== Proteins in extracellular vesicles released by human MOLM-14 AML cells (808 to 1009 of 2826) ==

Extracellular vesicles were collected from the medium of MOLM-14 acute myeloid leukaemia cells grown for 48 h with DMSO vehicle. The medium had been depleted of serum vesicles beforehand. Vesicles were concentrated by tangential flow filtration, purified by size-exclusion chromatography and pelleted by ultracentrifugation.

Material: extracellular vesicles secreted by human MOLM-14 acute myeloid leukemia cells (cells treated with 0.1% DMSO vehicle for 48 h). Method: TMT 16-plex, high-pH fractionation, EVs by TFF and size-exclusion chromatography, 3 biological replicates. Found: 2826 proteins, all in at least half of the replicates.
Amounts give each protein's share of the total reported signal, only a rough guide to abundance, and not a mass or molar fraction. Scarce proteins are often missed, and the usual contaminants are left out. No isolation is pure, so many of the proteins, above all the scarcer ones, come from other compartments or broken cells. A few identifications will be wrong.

{"Gene": "ELAVL1", "Accession": "Q15717", "Description": "ELAV-like protein 1", "Abundance (%)": 0.021}
{"Gene": "DDX5", "Accession": "P17844", "Description": "Probable ATP-dependent RNA helicase DDX5", "Abundance (%)": 0.021}
{"Gene": "SEPTIN6", "Accession": "Q14141", "Description": "Septin-6", "Abundance (%)": 0.021}
{"Gene": "CD84", "Accession": "Q9UIB8", "Description": "SLAM family member 5", "Abundance (%)": 0.021}
{"Gene": "MYADM", "Accession": "Q96S97", "Description": "Myeloid-associated differentiation marker", "Abundance (%)": 0.021}
{"Gene": "FRY", "Accession": "Q5TBA9", "Description": "Protein furry homolog", "Abundance (%)": 0.021}
{"Gene": "YBX1", "Accession": "P67809", "Description": "Y-box-binding protein 1", "Abundance (%)": 0.021}
{"Gene": "TNFAIP8", "Accession": "O95379", "Description": "Tumor necrosis factor alpha-induced protein 8", "Abundance (%)": 0.021}
{"Gene": "TNC", "Accession": "P24821", "Description": "Tenascin", "Abundance (%)": 0.021}
{"Gene": "SNX1", "Accession": "Q13596", "Description": "Sorting nexin-1", "Abundance (%)": 0.021}
{"Gene": "ANTXR2", "Accession": "P58335", "Description": "Anthrax toxin receptor 2", "Abundance (%)": 0.021}
{"Gene": "RPN2", "Accession": "P04844", "Description": "Dolichyl-diphosphooligosaccharide--protein glycosyltransferase subunit 2", "Abundance (%)": 0.021}
{"Gene": "SLC26A6", "Accession": "Q9BXS9", "Description": "Solute carrier family 26 member 6", "Abundance (%)": 0.021}
{"Gene": "XPNPEP1", "Accession": "Q9NQW7", "Description": "Xaa-Pro aminopeptidase 1", "Abundance (%)": 0.021}
{"Gene": "PRKAR2A", "Accession": "P13861", "Description": "cAMP-dependent protein kinase type II-alpha regulatory subunit", "Abundance (%)": 0.021}
{"Gene": "EEF1E1", "Accession": "O43324", "Description": "Eukaryotic translation elongation factor 1 epsilon-1", "Abundance (%)": 0.021}
{"Gene": "SF3B3", "Accession": "Q15393", "Description": "Splicing factor 3B subunit 3", "Abundance (%)": 0.021}
{"Gene": "SLC39A14", "Accession": "Q15043", "Description": "Metal cation symporter ZIP14", "Abundance (%)": 0.021}
{"Gene": "RPS10/RPS10P5", "Accession": "P46783", "Description": "Small ribosomal subunit protein eS10", "Abundance (%)": 0.021}
{"Gene": "MMP14", "Accession": "P50281", "Description": "Matrix metalloproteinase-14", "Abundance (%)": 0.021}
{"Gene": "SNX6", "Accession": "Q9UNH7", "Description": "Sorting nexin-6", "Abundance (%)": 0.02}
{"Gene": "PSMA5", "Accession": "P28066", "Description": "Proteasome subunit alpha type-5", "Abundance (%)": 0.02}
{"Gene": "CHMP5", "Accession": "Q9NZZ3", "Description": "Charged multivesicular body protein 5", "Abundance (%)": 0.02}
{"Gene": "FCER1G", "Accession": "P30273", "Description": "High affinity immunoglobulin epsilon receptor subunit gamma", "Abundance (%)": 0.02}
{"Gene": "ATP2A2", "Accession": "P16615", "Description": "Sarcoplasmic/endoplasmic reticulum calcium ATPase 2", "Abundance (%)": 0.02}
{"Gene": "IMPA1", "Accession": "P29218", "Description": "Inositol monophosphatase 1", "Abundance (%)": 0.02}
{"Gene": "PITPNB", "Accession": "P48739", "Description": "Phosphatidylinositol transfer protein beta isoform", "Abundance (%)": 0.02}
{"Gene": "H2AZ2/H2AZ1", "Accession": "Q71UI9", "Description": "Histone H2A.V", "Abundance (%)": 0.02}
{"Gene": "TOP2B", "Accession": "Q02880", "Description": "DNA topoisomerase 2-beta", "Abundance (%)": 0.02}
{"Gene": "RTCB", "Accession": "Q9Y3I0", "Description": "RNA-splicing ligase RtcB homolog", "Abundance (%)": 0.02}
{"Gene": "CAPNS1", "Accession": "P04632", "Description": "Calpain small subunit 1", "Abundance (%)": 0.02}
{"Gene": "CFD", "Accession": "P00746", "Description": "Complement factor D", "Abundance (%)": 0.02}
{"Gene": "CARS1", "Accession": "P49589", "Description": "Cysteine--tRNA ligase, cytoplasmic", "Abundance (%)": 0.02}
{"Gene": "PRPF8", "Accession": "Q6P2Q9", "Description": "Pre-mRNA-processing-splicing factor 8", "Abundance (%)": 0.02}
{"Gene": "EIF4E", "Accession": "P06730", "Description": "Eukaryotic translation initiation factor 4E", "Abundance (%)": 0.02}
{"Gene": "CHMP2A", "Accession": "O43633", "Description": "Charged multivesicular body protein 2a", "Abundance (%)": 0.02}
{"Gene": "AKR1B1", "Accession": "P15121", "Description": "Aldo-keto reductase family 1 member B1", "Abundance (%)": 0.02}
{"Gene": "ENO3", "Accession": "P13929", "Description": "Beta-enolase", "Abundance (%)": 0.02}
{"Gene": "HPD", "Accession": "P32754", "Description": "4-hydroxyphenylpyruvate dioxygenase", "Abundance (%)": 0.02}
{"Gene": "AP3B1", "Accession": "O00203", "Description": "AP-3 complex subunit beta-1", "Abundance (%)": 0.02}
{"Gene": "SEC31A", "Accession": "O94979", "Description": "Protein transport protein Sec31A", "Abundance (%)": 0.02}
{"Gene": "CA2", "Accession": "P00918", "Description": "Carbonic anhydrase 2", "Abundance (%)": 0.02}
{"Gene": "PYGB", "Accession": "P11216", "Description": "Glycogen phosphorylase, brain form", "Abundance (%)": 0.02}
{"Gene": "MVB12A", "Accession": "Q96EY5", "Description": "Multivesicular body subunit 12A", "Abundance (%)": 0.019}
{"Gene": "PRPS1", "Accession": "P60891", "Description": "Ribose-phosphate pyrophosphokinase 1", "Abundance (%)": 0.019}
{"Gene": "ME1", "Accession": "P48163", "Description": "NADP-dependent malic enzyme", "Abundance (%)": 0.019}
{"Gene": "S100A11", "Accession": "P31949", "Description": "Protein S100-A11", "Abundance (%)": 0.019}
{"Gene": "CNOT1", "Accession": "A5YKK6", "Description": "CCR4-NOT transcription complex subunit 1", "Abundance (%)": 0.019}
{"Gene": "RASA3", "Accession": "Q14644", "Description": "Ras GTPase-activating protein 3", "Abundance (%)": 0.019}
{"Gene": "GSN", "Accession": "P06396", "Description": "Gelsolin", "Abundance (%)": 0.019}
{"Gene": "LYZ", "Accession": "P61626", "Description": "Lysozyme C", "Abundance (%)": 0.019}
{"Gene": "POSTN", "Accession": "Q15063", "Description": "Periostin", "Abundance (%)": 0.019}
{"Gene": "PPP1R12A", "Accession": "O14974", "Description": "Protein phosphatase 1 regulatory subunit 12A", "Abundance (%)": 0.019}
{"Gene": "BPNT1", "Accession": "O95861", "Description": "3'(2'),5'-bisphosphate nucleotidase 1", "Abundance (%)": 0.019}
{"Gene": "ADAM9", "Accession": "Q13443", "Description": "Disintegrin and metalloproteinase domain-containing protein 9", "Abundance (%)": 0.019}
{"Gene": "FXR1", "Accession": "P51114", "Description": "RNA-binding protein FXR1", "Abundance (%)": 0.019}
{"Gene": "OGN", "Accession": "P20774", "Description": "Mimecan", "Abundance (%)": 0.019}
{"Gene": "FDFT1", "Accession": "P37268", "Description": "Squalene synthase", "Abundance (%)": 0.019}
{"Gene": "SRP14", "Accession": "P37108", "Description": "Signal recognition particle 14 kDa protein", "Abundance (%)": 0.019}
{"Gene": "SLA", "Accession": "Q13239", "Description": "Src-like-adapter", "Abundance (%)": 0.019}
{"Gene": "S100A10", "Accession": "P60903", "Description": "Protein S100-A10", "Abundance (%)": 0.019}
{"Gene": "CPNE8/CPNE5", "Accession": "Q86YQ8", "Description": "Copine-8", "Abundance (%)": 0.019}
{"Gene": "PIP4K2A", "Accession": "P48426", "Description": "Phosphatidylinositol 5-phosphate 4-kinase type-2 alpha", "Abundance (%)": 0.019}
{"Gene": "LAP3", "Accession": "P28838", "Description": "Cytosol aminopeptidase", "Abundance (%)": 0.019}
{"Gene": "LYPLA1", "Accession": "O75608", "Description": "Acyl-protein thioesterase 1", "Abundance (%)": 0.019}
{"Gene": "EIF4A3", "Accession": "P38919", "Description": "Eukaryotic initiation factor 4A-III", "Abundance (%)": 0.019}
{"Gene": "NIT2", "Accession": "Q9NQR4", "Description": "Omega-amidase NIT2", "Abundance (%)": 0.019}
{"Gene": "HNRNPA3", "Accession": "P51991", "Description": "Heterogeneous nuclear ribonucleoprotein A3", "Abundance (%)": 0.019}
{"Gene": "UBASH3B", "Accession": "Q8TF42", "Description": "Ubiquitin-associated and SH3 domain-containing protein B", "Abundance (%)": 0.019}
{"Gene": "DDX19A/DDX19B", "Accession": "Q9NUU7", "Description": "ATP-dependent RNA helicase DDX19A", "Abundance (%)": 0.019}
{"Gene": "CORO7", "Accession": "P57737", "Description": "Coronin-7", "Abundance (%)": 0.018}
{"Gene": "MCM7", "Accession": "P33993", "Description": "DNA replication licensing factor MCM7", "Abundance (%)": 0.018}
{"Gene": "UNC45A", "Accession": "Q9H3U1", "Description": "Protein unc-45 homolog A", "Abundance (%)": 0.018}
{"Gene": "PSMD5", "Accession": "Q16401", "Description": "26S proteasome non-ATPase regulatory subunit 5", "Abundance (%)": 0.018}
{"Gene": "AKR1C1/AKR1C2/AKR1C3/…", "Accession": "Q04828", "Description": "Aldo-keto reductase family 1 member C1", "Abundance (%)": 0.018}
{"Gene": "GGCT", "Accession": "O75223", "Description": "Gamma-glutamylcyclotransferase", "Abundance (%)": 0.018}
{"Gene": "SEC23B", "Accession": "Q15437", "Description": "Protein transport protein Sec23B", "Abundance (%)": 0.018}
{"Gene": "KPNA2", "Accession": "P52292", "Description": "Importin subunit alpha-1", "Abundance (%)": 0.018}
{"Gene": "CST3", "Accession": "P01034", "Description": "Cystatin-C", "Abundance (%)": 0.018}
{"Gene": "ADCY7", "Accession": "P51828", "Description": "Adenylate cyclase type 7", "Abundance (%)": 0.018}
{"Gene": "SLC38A5", "Accession": "Q8WUX1", "Description": "Sodium-coupled neutral amino acid transporter 5", "Abundance (%)": 0.018}
{"Gene": "UBE2L3/UBE2L5", "Accession": "P68036", "Description": "Ubiquitin-conjugating enzyme E2 L3", "Abundance (%)": 0.018}
{"Gene": "EML2", "Accession": "O95834", "Description": "Echinoderm microtubule-associated protein-like 2", "Abundance (%)": 0.018}
{"Gene": "RFTN1", "Accession": "Q14699", "Description": "Raftlin", "Abundance (%)": 0.018}
{"Gene": "PPIE", "Accession": "Q9UNP9", "Description": "Peptidyl-prolyl cis-trans isomerase E", "Abundance (%)": 0.018}
{"Gene": "PAG1", "Accession": "Q9NWQ8", "Description": "Phosphoprotein associated with glycosphingolipid-enriched microdomains 1", "Abundance (%)": 0.018}
{"Gene": "PSMB1", "Accession": "P20618", "Description": "Proteasome subunit beta type-1", "Abundance (%)": 0.018}
{"Gene": "CYLD", "Accession": "Q9NQC7", "Description": "Ubiquitin carboxyl-terminal hydrolase CYLD", "Abundance (%)": 0.018}
{"Gene": "HAT1", "Accession": "O14929", "Description": "Histone acetyltransferase type B catalytic subunit", "Abundance (%)": 0.018}
{"Gene": "SNRNP200", "Accession": "O75643", "Description": "U5 small nuclear ribonucleoprotein 200 kDa helicase", "Abundance (%)": 0.017}
{"Gene": "SORD", "Accession": "Q00796", "Description": "Sorbitol dehydrogenase", "Abundance (%)": 0.017}
{"Gene": "GLOD4", "Accession": "Q9HC38", "Description": "Glyoxalase domain-containing protein 4", "Abundance (%)": 0.017}
{"Gene": "ARHGEF2", "Accession": "Q92974", "Description": "Rho guanine nucleotide exchange factor 2", "Abundance (%)": 0.017}
{"Gene": "PSMC1", "Accession": "P62191", "Description": "26S proteasome regulatory subunit 4", "Abundance (%)": 0.017}
{"Gene": "PSME2", "Accession": "Q9UL46", "Description": "Proteasome activator complex subunit 2", "Abundance (%)": 0.017}
{"Gene": "PIK3CA", "Accession": "P42336", "Description": "Phosphatidylinositol 4,5-bisphosphate 3-kinase catalytic subunit alpha isoform", "Abundance (%)": 0.017}
{"Gene": "MDH2", "Accession": "P40926", "Description": "Malate dehydrogenase, mitochondrial", "Abundance (%)": 0.017}
{"Gene": "PRPF19", "Accession": "Q9UMS4", "Description": "Pre-mRNA-processing factor 19", "Abundance (%)": 0.017}
{"Gene": "PSMB3", "Accession": "P49720", "Description": "Proteasome subunit beta type-3", "Abundance (%)": 0.017}
{"Gene": "PPP5C", "Accession": "P53041", "Description": "Serine/threonine-protein phosphatase 5", "Abundance (%)": 0.017}
{"Gene": "NUDT5", "Accession": "Q9UKK9", "Description": "ADP-sugar pyrophosphatase", "Abundance (%)": 0.017}
{"Gene": "PLEK", "Accession": "P08567", "Description": "Pleckstrin", "Abundance (%)": 0.017}
{"Gene": "MVD", "Accession": "P53602", "Description": "Diphosphomevalonate decarboxylase", "Abundance (%)": 0.017}
{"Gene": "SLC30A1", "Accession": "Q9Y6M5", "Description": "Proton-coupled zinc antiporter SLC30A1", "Abundance (%)": 0.017}
{"Gene": "RPS20", "Accession": "P60866", "Description": "Small ribosomal subunit protein uS10", "Abundance (%)": 0.017}
{"Gene": "PRKAR1A", "Accession": "P10644", "Description": "cAMP-dependent protein kinase type I-alpha regulatory subunit", "Abundance (%)": 0.017}
{"Gene": "DRG1", "Accession": "Q9Y295", "Description": "Developmentally-regulated GTP-binding protein 1", "Abundance (%)": 0.017}
{"Gene": "PABPC4", "Accession": "Q13310", "Description": "Polyadenylate-binding protein 4", "Abundance (%)": 0.017}
{"Gene": "VAV1", "Accession": "P15498", "Description": "Proto-oncogene vav", "Abundance (%)": 0.017}
{"Gene": "PDLIM1", "Accession": "O00151", "Description": "PDZ and LIM domain protein 1", "Abundance (%)": 0.017}
{"Gene": "SMC1A", "Accession": "Q14683", "Description": "Structural maintenance of chromosomes protein 1A", "Abundance (%)": 0.017}
{"Gene": "ARCN1", "Accession": "P48444", "Description": "Coatomer subunit delta", "Abundance (%)": 0.017}
{"Gene": "HNRNPA0", "Accession": "Q13151", "Description": "Heterogeneous nuclear ribonucleoprotein A0", "Abundance (%)": 0.017}
{"Gene": "ITGAX", "Accession": "P20702", "Description": "Integrin alpha-X", "Abundance (%)": 0.017}
{"Gene": "C2CD5", "Accession": "Q86YS7", "Description": "C2 domain-containing protein 5", "Abundance (%)": 0.017}
{"Gene": "LAIR1", "Accession": "Q6GTX8", "Description": "Leukocyte-associated immunoglobulin-like receptor 1", "Abundance (%)": 0.017}
{"Gene": "AHCYL1/AHCYL2", "Accession": "O43865", "Description": "S-adenosylhomocysteine hydrolase-like protein 1", "Abundance (%)": 0.017}
{"Gene": "TAOK3", "Accession": "Q9H2K8", "Description": "Serine/threonine-protein kinase TAO3", "Abundance (%)": 0.017}
{"Gene": "COPG2", "Accession": "Q9UBF2", "Description": "Coatomer subunit gamma-2", "Abundance (%)": 0.017}
{"Gene": "RAB1A", "Accession": "P62820", "Description": "Ras-related protein Rab-1A", "Abundance (%)": 0.017}
{"Gene": "UMPS", "Accession": "P11172", "Description": "Uridine 5'-monophosphate synthase", "Abundance (%)": 0.017}
{"Gene": "PPP1CA", "Accession": "P62136", "Description": "Serine/threonine-protein phosphatase PP1-alpha catalytic subunit", "Abundance (%)": 0.017}
{"Gene": "CLUH", "Accession": "O75153", "Description": "Clustered mitochondria protein homolog", "Abundance (%)": 0.017}
{"Gene": "RAB8B", "Accession": "Q92930", "Description": "Ras-related protein Rab-8B", "Abundance (%)": 0.017}
{"Gene": "SCARB1", "Accession": "Q8WTV0", "Description": "Scavenger receptor class B member 1", "Abundance (%)": 0.017}
{"Gene": "ILF3", "Accession": "Q12906", "Description": "Interleukin enhancer-binding factor 3", "Abundance (%)": 0.017}
{"Gene": "SLC6A6", "Accession": "P31641", "Description": "Sodium- and chloride-dependent taurine transporter", "Abundance (%)": 0.017}
{"Gene": "ESD", "Accession": "P10768", "Description": "S-formylglutathione hydrolase", "Abundance (%)": 0.017}
{"Gene": "TRA2B", "Accession": "P62995", "Description": "Transformer-2 protein homolog beta", "Abundance (%)": 0.016}
{"Gene": "TRIM25", "Accession": "Q14258", "Description": "E3 ubiquitin/ISG15 ligase TRIM25", "Abundance (%)": 0.016}
{"Gene": "RAB27A", "Accession": "P51159", "Description": "Ras-related protein Rab-27A", "Abundance (%)": 0.016}
{"Gene": "GLO1", "Accession": "Q04760", "Description": "Lactoylglutathione lyase", "Abundance (%)": 0.016}
{"Gene": "SELPLG", "Accession": "Q14242", "Description": "P-selectin glycoprotein ligand 1", "Abundance (%)": 0.016}
{"Gene": "CARM1", "Accession": "Q86X55", "Description": "Histone-arginine methyltransferase CARM1", "Abundance (%)": 0.016}
{"Gene": "PLCG2", "Accession": "P16885", "Description": "1-phosphatidylinositol 4,5-bisphosphate phosphodiesterase gamma-2", "Abundance (%)": 0.016}
{"Gene": "OSTF1", "Accession": "Q92882", "Description": "Osteoclast-stimulating factor 1", "Abundance (%)": 0.016}
{"Gene": "UBE2M", "Accession": "P61081", "Description": "NEDD8-conjugating enzyme Ubc12", "Abundance (%)": 0.016}
{"Gene": "BIRC5", "Accession": "O15392", "Description": "Baculoviral IAP repeat-containing protein 5", "Abundance (%)": 0.016}
{"Gene": "ARRB1", "Accession": "P49407", "Description": "Beta-arrestin-1", "Abundance (%)": 0.016}
{"Gene": "PSMA2", "Accession": "P25787", "Description": "Proteasome subunit alpha type-2", "Abundance (%)": 0.016}
{"Gene": "PSMC4", "Accession": "P43686", "Description": "26S proteasome regulatory subunit 6B", "Abundance (%)": 0.016}
{"Gene": "RGS19", "Accession": "P49795", "Description": "Regulator of G-protein signaling 19", "Abundance (%)": 0.016}
{"Gene": "MBLAC2", "Accession": "Q68D91", "Description": "Acyl-coenzyme A thioesterase MBLAC2", "Abundance (%)": 0.016}
{"Gene": "THOP1", "Accession": "P52888", "Description": "Thimet oligopeptidase", "Abundance (%)": 0.016}
{"Gene": "LAMP2", "Accession": "P13473", "Description": "Lysosome-associated membrane glycoprotein 2", "Abundance (%)": 0.016}
{"Gene": "TNPO1", "Accession": "Q92973", "Description": "Transportin-1", "Abundance (%)": 0.016}
{"Gene": "IL3RA", "Accession": "P26951", "Description": "Interleukin-3 receptor subunit alpha", "Abundance (%)": 0.016}
{"Gene": "RAB3D", "Accession": "O95716", "Description": "Ras-related protein Rab-3D", "Abundance (%)": 0.016}
{"Gene": "MINK1", "Accession": "Q8N4C8", "Description": "Misshapen-like kinase 1", "Abundance (%)": 0.016}
{"Gene": "PSMB4", "Accession": "P28070", "Description": "Proteasome subunit beta type-4", "Abundance (%)": 0.016}
{"Gene": "B2M", "Accession": "P61769", "Description": "Beta-2-microglobulin", "Abundance (%)": 0.016}
{"Gene": "PCMT1", "Accession": "P22061", "Description": "Protein-L-isoaspartate(D-aspartate) O-methyltransferase", "Abundance (%)": 0.016}
{"Gene": "YKT6", "Accession": "O15498", "Description": "Synaptobrevin homolog YKT6", "Abundance (%)": 0.016}
{"Gene": "CNBP", "Accession": "P62633", "Description": "CCHC-type zinc finger nucleic acid binding protein", "Abundance (%)": 0.016}
{"Gene": "ECHDC1", "Accession": "Q9NTX5", "Description": "Ethylmalonyl-CoA decarboxylase", "Abundance (%)": 0.016}
{"Gene": "DERA", "Accession": "Q9Y315", "Description": "Deoxyribose-phosphate aldolase", "Abundance (%)": 0.016}
{"Gene": "ARPC5L", "Accession": "Q9BPX5", "Description": "Actin-related protein 2/3 complex subunit 5-like protein", "Abundance (%)": 0.016}
{"Gene": "NAPRT", "Accession": "Q6XQN6", "Description": "Nicotinate phosphoribosyltransferase", "Abundance (%)": 0.016}
{"Gene": "GSR", "Accession": "P00390", "Description": "Glutathione reductase, mitochondrial", "Abundance (%)": 0.016}
{"Gene": "ACTR1A", "Accession": "P61163", "Description": "Alpha-centractin", "Abundance (%)": 0.015}
{"Gene": "CNN2", "Accession": "Q99439", "Description": "Calponin-2", "Abundance (%)": 0.015}
{"Gene": "TMEM30A", "Accession": "Q9NV96", "Description": "Cell cycle control protein 50A", "Abundance (%)": 0.015}
{"Gene": "F10", "Accession": "P00742", "Description": "Coagulation factor X", "Abundance (%)": 0.015}
{"Gene": "HRAS", "Accession": "P01112", "Description": "GTPase HRas", "Abundance (%)": 0.015}
{"Gene": "STMN1", "Accession": "P16949", "Description": "Stathmin", "Abundance (%)": 0.015}
{"Gene": "EFHD2", "Accession": "Q96C19", "Description": "EF-hand domain-containing protein D2", "Abundance (%)": 0.015}
{"Gene": "TYK2", "Accession": "P29597", "Description": "Non-receptor tyrosine-protein kinase TYK2", "Abundance (%)": 0.015}
{"Gene": "ARF5", "Accession": "P84085", "Description": "ADP-ribosylation factor 5", "Abundance (%)": 0.015}
{"Gene": "EIF3M", "Accession": "Q7L2H7", "Description": "Eukaryotic translation initiation factor 3 subunit M", "Abundance (%)": 0.015}
{"Gene": "MOB1A/MOB1B", "Accession": "Q9H8S9", "Description": "MOB kinase activator 1A", "Abundance (%)": 0.015}
{"Gene": "ATP8B4", "Accession": "Q8TF62", "Description": "Probable phospholipid-transporting ATPase IM", "Abundance (%)": 0.015}
{"Gene": "LSS", "Accession": "P48449", "Description": "Lanosterol synthase", "Abundance (%)": 0.015}
{"Gene": "SNRNP70", "Accession": "P08621", "Description": "U1 small nuclear ribonucleoprotein 70 kDa", "Abundance (%)": 0.015}
{"Gene": "EIF2S2", "Accession": "P20042", "Description": "Eukaryotic translation initiation factor 2 subunit 2", "Abundance (%)": 0.015}
{"Gene": "SFN", "Accession": "P31947", "Description": "14-3-3 protein sigma", "Abundance (%)": 0.015}
{"Gene": "AHSA1", "Accession": "O95433", "Description": "Activator of 90 kDa heat shock protein ATPase homolog 1", "Abundance (%)": 0.015}
{"Gene": "DDX46", "Accession": "Q7L014", "Description": "Probable ATP-dependent RNA helicase DDX46", "Abundance (%)": 0.015}
{"Gene": "PGLS", "Accession": "O95336", "Description": "6-phosphogluconolactonase", "Abundance (%)": 0.015}
{"Gene": "SERPINH1", "Accession": "P50454", "Description": "Serpin H1", "Abundance (%)": 0.015}
{"Gene": "G3BP1", "Accession": "Q13283", "Description": "Ras GTPase-activating protein-binding protein 1", "Abundance (%)": 0.015}
{"Gene": "ATP6V1E1", "Accession": "P36543", "Description": "V-type proton ATPase subunit E 1", "Abundance (%)": 0.015}
{"Gene": "BLMH", "Accession": "Q13867", "Description": "Bleomycin hydrolase", "Abundance (%)": 0.015}
{"Gene": "GAS6", "Accession": "Q14393", "Description": "Growth arrest-specific protein 6", "Abundance (%)": 0.015}
{"Gene": "ATP6V1H", "Accession": "Q9UI12", "Description": "V-type proton ATPase subunit H", "Abundance (%)": 0.015}
{"Gene": "HSD17B4", "Accession": "P51659", "Description": "Peroxisomal multifunctional enzyme type 2", "Abundance (%)": 0.015}
{"Gene": "PSMB6", "Accession": "P28072", "Description": "Proteasome subunit beta type-6", "Abundance (%)": 0.015}
{"Gene": "GNG5", "Accession": "P63218", "Description": "Guanine nucleotide-binding protein G(I)/G(S)/G(O) subunit gamma-5", "Abundance (%)": 0.014}
{"Gene": "CD86", "Accession": "P42081", "Description": "T-lymphocyte activation antigen CD86", "Abundance (%)": 0.014}
{"Gene": "DTYMK", "Accession": "P23919", "Description": "Thymidylate kinase", "Abundance (%)": 0.014}
{"Gene": "ALDOB", "Accession": "P05062", "Description": "Fructose-bisphosphate aldolase B", "Abundance (%)": 0.014}
{"Gene": "DYNC1I2", "Accession": "Q13409", "Description": "Cytoplasmic dynein 1 intermediate chain 2", "Abundance (%)": 0.014}
{"Gene": "AP2S1", "Accession": "P53680", "Description": "AP-2 complex subunit sigma", "Abundance (%)": 0.014}
{"Gene": "PSMD7", "Accession": "P51665", "Description": "26S proteasome non-ATPase regulatory subunit 7", "Abundance (%)": 0.014}
{"Gene": "MCM5", "Accession": "P33992", "Description": "DNA replication licensing factor MCM5", "Abundance (%)": 0.014}
{"Gene": "CRK", "Accession": "P46108", "Description": "Adapter molecule crk", "Abundance (%)": 0.014}
{"Gene": "KLC1", "Accession": "Q07866", "Description": "Kinesin light chain 1", "Abundance (%)": 0.014}
{"Gene": "PTGES2", "Accession": "Q9H7Z7", "Description": "Prostaglandin E synthase 2", "Abundance (%)": 0.014}
{"Gene": "MAPRE1", "Accession": "Q15691", "Description": "Microtubule-associated protein RP/EB family member 1", "Abundance (%)": 0.014}
{"Gene": "FH", "Accession": "P07954", "Description": "Fumarate hydratase, mitochondrial", "Abundance (%)": 0.014}
{"Gene": "SYPL1", "Accession": "Q16563", "Description": "Synaptophysin-like protein 1", "Abundance (%)": 0.014}
{"Gene": "DDX21", "Accession": "Q9NR30", "Description": "Nucleolar RNA helicase 2", "Abundance (%)": 0.014}
{"Gene": "WASF2", "Accession": "Q9Y6W5", "Description": "Actin-binding protein WASF2", "Abundance (%)": 0.014}